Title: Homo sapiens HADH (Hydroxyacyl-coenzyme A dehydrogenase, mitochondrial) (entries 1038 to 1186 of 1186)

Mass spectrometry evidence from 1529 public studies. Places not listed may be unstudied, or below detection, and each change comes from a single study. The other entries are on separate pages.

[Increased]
* human iPSC-derived NGN2-induced glial-free excitatory neurons (igNeurons) differentiated from iPSCs; 9 days of differentiation vs undifferentiated iPSCs: 7-fold (n=3)
* human iPSC-derived NGN2-induced glial-free excitatory neurons (igNeurons) differentiated from iPSCs; day 40 neurons vs undifferentiated iPSCs: 2.7-fold (n=3)
* human iPSC-derived cells carrying doxycycline-inducible NGN2, cultured feeder-free; day 14 of neuronal induction vs undifferentiated iPSCs: 1.5-fold (n=3)
* small extracellular vesicles from the supernatant of human iPSC-derived astrocytes; JC polyomavirus infection (day 14) vs mock infection: 2-fold (n=4)
* small extracellular vesicles from the supernatant of human iPSC-derived astrocytes; JC polyomavirus infection (day 21) vs mock infection: 2.2-fold (n=4)
* small extracellular vesicles from the supernatant of human iPSC-derived astrocytes; JC polyomavirus infection (day 28) vs mock infection: 2.6-fold (n=4)
* human iPSC-derived cardiomyocytes; day 60 vs day 5 of maturation, wild type: 9.8-fold (n=3)
* human iPSC-derived cardiomyocytes; day 60 vs day 5 of maturation, cTnC D65A mutant: 3.6-fold (n=3)
* human induced pluripotent stem cells differentiated into keratinocytes in culture; day 17 of differentiation vs day 0: 1.6-fold (n=5)
* human NGN3-inducible iPSC-derived neurons (NGN3m line) differentiated in culture; day 5 vs day 0 of doxycycline-induced NGN3 differentiation: 2.3-fold (n=3)
* human NGN3-inducible iPSC-derived neurons (NGN3m line) differentiated in culture; day 5 vs day 3 of doxycycline-induced NGN3 differentiation: 1.5-fold (n=3)
* human Ff-I01 iPSCs differentiated into hepatocyte-like cells in 2D culture; day 13 of differentiation vs day 0 iPSCs: 1.8-fold (n=3)
* human Ff-I01 iPSCs differentiated into hepatocyte-like cells in 2D culture; day 17 of differentiation vs day 0 iPSCs: 4.1-fold (n=2)
* human Ff-I01 iPSCs differentiated into hepatocyte-like cells in 2D culture; day 21 of differentiation vs day 0 iPSCs: 2.6-fold (n=3)
* human K562 cells with SNORD127 gene inactivated; PMA vs untreated, in SNORD127-inactivated cells: 1.5-fold (n=3)
* immortalized human KM155C25 skeletal muscle satellite cells; differentiation day 1 (24 h) vs proliferating myoblasts (day -1): 1.3-fold (n=3)
* immortalized human KM155C25 skeletal muscle satellite cells; differentiation day 2 (48 h) vs proliferating myoblasts (day -1): 1.5-fold (n=3)
* immortalized human KM155C25 skeletal muscle satellite cells; differentiation day 3 (72 h) vs proliferating myoblasts (day -1): 1.6-fold (n=3)
* immortalized human KM155C25 skeletal muscle satellite cells; differentiation day 4 (96 h) vs proliferating myoblasts (day -1): 1.8-fold (n=3)
* fresh-frozen tumour tissue from patients with liver or bile duct cancers; hepatocellular carcinoma vs intrahepatic cholangiocarcinoma on normal liver: 4.7-fold (n=6)
* human LNCaP prostate cancer cells vs human RWPE-1 benign prostate epithelial cells; LNCaP prostate cancer cells vs benign RWPE-1 cells, both in MEM: 2.6-fold (n=3)
* human MDA-MB-231 triple-negative breast cancer cells; cisplatin-resistant vs cisplatin-sensitive: 1.8-fold (n=3)
* human MDA-MB-231 triple-negative breast cancer cells; cisplatin-resistant vs cisplatin-sensitive: 1.7-fold (n=3)
* human MM.1S multiple myeloma cells; E14 (1 µM, 18 h) vs DMSO: 2-fold (n=4)
* primary human myotubes differentiated in culture from skeletal muscle myoblasts in serum-free medium; day 10 vs day 1 of differentiation, with IGF1: 2.2-fold (n=4)
* 3D neural stem cell spheroids derived from human SBAD2 iPSCs by neural induction vs human SBAD2 induced pluripotent stem cells; day 21 neural stem cells vs day 0 iPSCs: 1.6-fold (n=5)
* hSYN1::dTomato-positive cells FACS-sorted from telencephalic organoids grown from human H9 dual reporter stem cells; day 120 vs day 40 in hSYN1::dTomato+ neurons: 1.3-fold (n=3)
* human PaTu-8988T pancreatic cancer cells; 5 uM brequinar (24 h) vs DMSO: 1.4-fold (n=3)
* human ReNcell neural stem cells differentiated into neurons; day 18 vs day 0 of neuronal induction, 2D culture: 1.7-fold (n=2)
* human ReNcell neural stem cells differentiated into neurons; day 3 vs day 0 of neuronal induction, 3D culture: 1.3-fold (n=2)
* human ReNcell neural stem cells differentiated into neurons; day 8 vs day 0 of neuronal induction, 3D culture: 1.5-fold (n=2)
* patient-derived SU-DIPGXIII diffuse midline glioma cells; FB23-2 (8 µM, 24 h) vs DMSO: 1.9-fold (n=3)
* human SW620 colorectal cancer cells; oxaliplatin vs untreated, both with OGT knockdown: 2.2-fold (n=3)
* post-mortem middle temporal lobe grey matter from human donors; early-onset Alzheimer's disease vs age-matched cognitively unimpaired younger controls: 1.9-fold (n=11)
* post-mortem middle temporal lobe grey matter from human donors; late-onset Alzheimer's disease vs age-matched cognitively unimpaired older controls: 1.5-fold (n=31)
* human THP-1 cells; Semliki Forest virus infection vs mock: 1.8-fold (n=4)
* PMA-differentiated human THP-1 macrophages; MVA infection (12 h) vs mock-infected (12 h): 1.4-fold (n=2)
* PMA-differentiated human THP-1 macrophages; MVA infection with cytosine arabinoside (12 h) vs mock-infected (12 h): 1.4-fold (n=2)
* human U-2 OS osteosarcoma cells; CPSF6 knockdown vs non-silencing control, both at 37 °C: 2.5-fold (n=4)
* human U-2 OS osteosarcoma cells; CPSF6 knockdown vs non-silencing control, both at 32 °C: 2.2-fold (n=4)
* human U-2 OS osteosarcoma cells; CPSF6 knockdown vs non-silencing control, both at 39 °C: 2.5-fold (n=4)
* chromatin fraction of human U2OS cells; H2O2 (60 min) vs untreated: 1.6-fold (n=4)
* human U937 promonocytic cells; DON vs untreated: 1.3-fold (n=3)
* tissue-engineered human veins; reconditioning with whole blood vs decellularized: 5.2-fold (n=15)

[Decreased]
* human A1847 ovarian cancer cells; thalidomide-degrader-resistant vs parental: 2-fold (n=4)
* extracellular vesicles isolated from human amniotic fluid; term vs second trimester gestation: 8.3-fold (n=6)
* ascending colon biopsies from pediatric patients; ulcerative colitis affected area vs control: 2.2-fold (n=30)
* ascending colon biopsies from pediatric patients; ulcerative colitis affected area vs non-affected area: 2.2-fold (n=9)
* primary B cells isolated from human peripheral blood and cultured; EBV infection (2 days) vs uninfected: 1.5-fold (n=3)
* primary B cells isolated from human peripheral blood and cultured; EBV infection (4 days) vs uninfected: 1.7-fold (n=3)
* primary B cells isolated from human peripheral blood and cultured; EBV infection (7 days) vs uninfected: 1.4-fold (n=3)
* primary B cells isolated from human peripheral blood and cultured; EBV infection (14 days) vs uninfected: 1.5-fold (n=3)
* primary B cells isolated from human peripheral blood and cultured; EBV infection (28 days) vs uninfected: 1.6-fold (n=3)
* surgically resected breast tissue from patients with triple-negative breast cancer; triple-negative breast tumor vs matched adjacent non-tumor tissue: 1.6-fold (n=9)
* human BT-549 breast cancer cells vs human MCF-10A breast epithelial cells; BT-549 triple-negative breast cancer cells vs non-tumorigenic MCF-10A cells: 3.3-fold (n=9)
* formalin-fixed paraffin-embedded tissue from colorectal cancer patients; primary colorectal cancer tumour vs normal colon tissue: 1.5-fold (n=16)
* colon tissue from colorectal cancer patients; colorectal cancer tumor vs adjacent normal tissue: 1.6-fold (n=45)
* colorectal carcinoma tissue vs colorectal adenoma tissue; colorectal cancer vs adenoma: 2.1-fold (n=30)
* colorectal adenocarcinoma tissue of colorectal cancer patients vs colonic mucosa of colorectal cancer patients; colorectal adenocarcinoma vs matched benign colonic mucosa: 2.4-fold (n=15)
* primary normal human epidermal keratinocytes (NHEK) expanded in culture; UVA irradiation (7 days) vs unirradiated: 1.7-fold (n=3)
* human H1688 small cell lung cancer cells stably expressing ZsGreen; ADAM12S overexpression vs ZsGreen control: 2.2-fold (n=3)
* human HAP1 cells; NAA35 knockout vs wild type: 2.3-fold (n=4)
* human HCT116 colorectal cancer cells; BRG1 knockout after 8 months vs early time point: 1.5-fold (n=2)
* human HEK293 cells; MRPS31 knockout vs wild type: 2.9-fold (n=4)
* hepatic progenitor cells (day 9 of differentiation) derived from human embryonic stem cells; HNF4A DNA-binding domain deletion vs wild type, at day 9: 2.5-fold (n=4)
* immature hepatocytes (day 16 of differentiation) derived from human embryonic stem cells; HNF4A DNA-binding domain deletion vs wild type, at day 16: 3.8-fold (n=4)
* 3D spheroids of primary human hepatocytes; two weeks vs one week in culture, untreated: 2.1-fold (n=3)
* human HT-29 colorectal adenocarcinoma cells; 25 µM mitragynine (24 h) vs DMSO vehicle: 1.9-fold (n=5)
* human HT-29 colorectal adenocarcinoma cells; 50 µM mitragynine (24 h) vs DMSO vehicle: 1.9-fold (n=5)
* intestinal biopsies (ileum or colon) from newly diagnosed, treatment-naive patients and healthy controls; Crohn's disease vs healthy control: 2-fold (n=67)
* human K029A melanoma cells; chronic BRAF-inhibitor resistant vs parental, both DMSO-treated: 1.4-fold (n=3)
* lysosomes isolated by Lyso-IP from human K562 CRISPRi cells (total lysosomal extract); MYLIP knockdown vs non-targeting control: 1.3-fold (n=3)
* adjacent non-tumour kidney tissue from patients with chromophobe renal cell carcinoma; chromophobe renal cell carcinoma tumour vs adjacent healthy kidney tissue: 3.1-fold (n=10)
* formalin-fixed paraffin-embedded kidney explant tissue from humans; diabetic kidney disease vs non-diseased kidney: 2-fold (n=5)
* liver tissue from patients with hepatocellular carcinoma; hepatocellular carcinoma tumor vs adjacent non-tumor tissue: 3.8-fold (n=124)
* liver tissue of hepatocellular carcinoma patients; hepatocellular carcinoma tumor vs matched adjacent non-tumor tissue: 3.2-fold (n=8)
* formalin-fixed paraffin-embedded liver tissue from patients with hepatocellular carcinoma; lymphocyte-rich hepatocellular carcinoma vs adjacent normal tissue: 1.6-fold (n=13)
* RIPA-soluble protein fraction of human liver tissue; severe alcohol-related hepatitis vs healthy liver: 2.8-fold (n=11)
* RIPA-soluble protein fraction of human liver tissue; alcohol-related cirrhosis vs healthy liver: 2-fold (n=11)
* human LUHMES cells differentiated towards neurons in culture; day 15 of differentiation vs day 0, wild type: 1.5-fold (n=3)
* monocyte-derived myeloid cells from healthy human blood donors vs monocytes from healthy human blood donors; M1 macrophages vs monocytes: 4.1-fold (n=3)
* monocyte-derived myeloid cells from healthy human blood donors vs monocytes from healthy human blood donors; M2 macrophages vs monocytes: 3.6-fold (n=3)
* human MCF-7 breast cancer cells; FGF2 (24 h) vs control: 1.7-fold (n=3)
* human MDA-MB-231 triple-negative breast cancer cells; TR-57 (150 nM, 48 h) vs DMSO vehicle: 2.4-fold (n=11)
* human MDA-MB-231 breast cancer cells vs human MCF-10A breast epithelial cells; MDA-MB-231 triple-negative breast cancer cells vs non-tumorigenic MCF-10A cells: 2.3-fold (n=9)
* human MDA-MB-231 triple-negative breast cancer cells; radioresistant vs parental (radiosensitive): 1.6-fold (n=3)
* WHO grade I meningioma tumour tissue from patients; formalin-fixed paraffin-embedded vs fresh frozen preservation: 2.1-fold (n=8)
* extracellular vesicles secreted by human MOLM-14 acute myeloid leukemia cells; 10 nM crenolanib plus 50 nM HPI-1 vs DMSO control: 1.4-fold (n=3)
* formalin-fixed paraffin-embedded pancreas tissue from people; acinar cell carcinoma vs normal: 1.5-fold (n=9)
* formalin-fixed paraffin-embedded pancreas tissue from people; pancreatoblastoma vs normal: 2.2-fold (n=9)
* formalin-fixed paraffin-embedded pancreas tissue from people; pancreatic ductal adenocarcinoma vs normal: 2.1-fold (n=9)
* human PC3 prostate cancer cells vs human RWPE-1 benign prostate epithelial cells; PC3 prostate cancer cells vs benign RWPE-1 cells, both in MEM: 1.6-fold (n=3)
* human induced pluripotent stem cell-derived retinal pigment epithelium monolayers; 48 h after enzymatic dissociation vs undissociated monolayer: 1.7-fold (n=3)
* full-thickness skin biopsies from leg wounds of healthy older adults; 7 days after wounding vs 1 day after wounding: 1.5-fold (n=14)
* human SKOV3-IP1 ovarian cancer cells; 500 nM decitabine vs untreated: 1.8-fold (n=3)
* sonicate fluid from arthroplasty components removed at revision surgery from people; periprosthetic joint infection vs non-infectious arthroplasty failure: 3-fold (n=24)
* human SW620 colorectal adenocarcinoma cells vs human SW480 colorectal adenocarcinoma cells; SW620 vs SW480 cells: 1.8-fold (n=3)
* culture supernatant of human THP-1 cells; TNF plus cycloheximide (24 h) vs before treatment: 1.7-fold (n=4)
* extracellular vesicles from human U266 multiple myeloma cells vs extracellular vesicles from human MM.1s multiple myeloma cells; U266 EVs vs MM.1s EVs: 10-fold (n=3)
* human U-2 OS osteosarcoma cells; 32 °C vs 37 °C in non-silencing control cells: 1.7-fold (n=4)
* human U-2 OS osteosarcoma cells; 32 °C vs 37 °C in CPSF6 knockdown cells: 1.9-fold (n=4)
* culture supernatant of human U937 cells; TNF plus Smac mimetic plus IDN-6556 (3 h) vs untreated: 2.5-fold (n=4)
* culture supernatant of human U937 cells; IDN-6556 added to TNF plus Smac mimetic (3 h): 2.3-fold (n=4)
* visceral abdominal adipose tissue of adults; severe obesity vs non-obese controls: 1.6-fold (n=16)
* human WERI-RB1 retinoblastoma cells; etoposide-resistant WERI-ETOR vs parental WERI-RB1: 1.9-fold (n=5)

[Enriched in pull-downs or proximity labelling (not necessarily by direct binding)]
* streptavidin pull-downs of biotin-labelled proteins from human HEK293 cells expressing mitochondrial matrix-targeted APEX2; MTS-APEX2 labelling pull-down vs negative control: 8.7-fold (n=3)
* acyl-biotin exchange streptavidin pull-downs from human HEK293 cells; hydroxylamine-treated (S-palmitoylated protein enrichment) vs no hydroxylamine control: 6.8-fold (n=4)
* anti-HA pull-downs from human HEK293T AIFM1 knockout cells; AIFM1-HA pull-down vs mock: quantified only in AIFM1-HA (n=4)
* streptavidin pull-downs of biotinylated proteins from human U87-MG cells expressing doxycycline-induced MX2 constructs with TurboID; MX2-TurboID fusion vs TurboID released from MX2 (T2A control), both infected with HSV-1: quantified only in MX2 HSV-1 (n=4)

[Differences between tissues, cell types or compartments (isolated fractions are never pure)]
* Homo sapiens; primary adipocytes vs stromal vascular fraction: 6.6-fold higher (n=7)
* extracellular vesicles isolated by density gradient from postmortem brain tissue of individuals with Alzheimer's disease; density fraction 4 (endo-lysosomal-enriched EVs) vs fraction 1 (plasma membrane-enriched EVs): 1.9-fold lower (n=8)
* extracellular vesicles isolated by density gradient from postmortem brain tissue of individuals with Alzheimer's disease; density fraction 7 (mitochondria-enriched EVs) vs fraction 4 (endo-lysosomal-enriched EVs): 2.1-fold higher (n=8)
* Homo sapiens CD4+ T cells; membrane/organelle fraction vs cytosol, resting cells: 4.6-fold higher (n=3)
* Homo sapiens; CD8+ T cells vs B cells: 1.7-fold lower (n=4)
* microdissected layers of human developing neocortex; cortical plate vs ventricular zone: 2-fold lower (n=4, technical repeats)
* Homo sapiens cultured cells; nucleus vs cytoplasm in mock-infected cells: 6.1-fold lower (n=4)
* Homo sapiens; fibroblastic focus vs adjacent alveoli: 2.9-fold lower (n=6)
* laser-capture microdissected formalin-fixed lung tissue from humans; fibroblastic foci vs IPF alveoli: 1.7-fold higher (n=12)
* Homo sapiens foreskin fibroblasts; nuclear vs cytoplasmic fraction, mock-infected: 5.3-fold lower (n=3)
* Homo sapiens; tumor cell regions vs cancer-associated fibroblast regions: 2-fold lower (n=3)
* Homo sapiens; HCT116 vs HCT15 cells, both with BSA vehicle: 2-fold lower (n=6)
* Homo sapiens HEK293F cells; nuclear fraction vs cytoplasmic fraction: 11-fold lower (n=4)
* human HEK293T cells expressing cleavable epitope-tagged REEP5; microsomes vs cell lysate: 3.7-fold lower (n=3)
* human HEK293T cells expressing cleavable epitope-tagged SEC61b; microsomes vs cell lysate: 2.8-fold lower (n=3)
* Homo sapiens; hepatic stellate cells vs hepatocytes: 22-fold lower (n=3)
* Homo sapiens; HepG2 cells vs PH5CH hepatocytes: 1.9-fold higher (n=3)
* Homo sapiens; HLE cells vs PH5CH hepatocytes: 2.3-fold lower (n=3)
* Homo sapiens; HUVECs vs iPSCs: 1.9-fold lower (n=3)
* Homo sapiens iPSC-derived cortical neurons; neurites vs somata, wild-type ZNF804A: 2.5-fold lower (n=5)
* Homo sapiens; KURAMOCHI vs OVSAHO cells: 2.9-fold higher (n=6)
* Homo sapiens; KURAMOCHI vs NIHOVCAR3 cells: 2.8-fold higher (n=6)
* Homo sapiens; KURAMOCHI vs CAOV3 cells: 5-fold higher (n=6)
* Homo sapiens; liver sinusoidal endothelial cells vs hepatocytes: 77-fold lower (n=3)
* Homo sapiens; MCF-7 vs HEK293 cells: 1.8-fold higher (n=3)
* extracellular vesicles from human MDA-MB-231 breast cancer cells; MoVes vs small EVs: 19-fold higher (n=3)
* human neural stem cells; nucleus vs whole cell input: 4.6-fold lower (n=4)
* human neural stem cells; nucleus vs cytosol: 4.4-fold lower (n=4)
* Homo sapiens; islets vs exocrine tissue, non-pregnant: 7.6-fold higher (n=6)
* Homo sapiens; stroma vs tumor epithelium: 1.9-fold lower (n=15)
* Homo sapiens skeletal muscle fibers; fast-twitch vs slow-twitch fibers, before training: 1.6-fold lower (n=5)
* Homo sapiens; fibroblast-like synoviocytes vs mesenchymal stromal cells: 1.9-fold higher (n=5)
* Homo sapiens; visceral vs subcutaneous adipose tissue: 1.7-fold higher (n=32)
* Homo sapiens; whole adipose tissue vs stromal vascular fraction: 2.1-fold higher (n=7)

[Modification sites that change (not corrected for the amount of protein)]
* K206 acetylation (Q16836): human HAP1 cells; HDAC3 knockout with catalytically inactive HDAC3 vs wild type: 1.9-fold lower (n=3)
* K301 acetylation (Q16836): human HAP1 cells; HDAC3 knockout with catalytically inactive HDAC3 vs wild type: 1.6-fold lower (n=3)
* K301 acetylation (Q16836): human JJN3 multiple myeloma cells; KANSL2 knockout vs wild type: 1.4-fold lower (n=4)
* S13 phosphorylation (Q16836): human retinal pigment epithelial cells; USP7 inhibitor (2 h) vs untreated: 2.5-fold higher (n=3)
* S13 phosphorylation (Q16836): human retinal pigment epithelial cells; USP7 inhibitor (4 h) vs untreated: 5.3-fold higher (n=2)
* S13 phosphorylation (Q16836): human retinal pigment epithelial cells; okadaic acid vs untreated: 1.3-fold higher (n=3)